Title: NCU07878, RRM domain-containing protein in Neurospora crassa [Q7SB15]

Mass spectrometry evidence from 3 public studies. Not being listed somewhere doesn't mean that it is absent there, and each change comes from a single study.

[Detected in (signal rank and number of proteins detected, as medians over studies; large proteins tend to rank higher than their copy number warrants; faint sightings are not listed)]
- mycelium | rank 1700 of 3600 (1 study)
- conidia | rank 2000 of 3600 (1 study)
- cultured cells | rank 1900 of 3200 (2 studies, 1700 to 2100)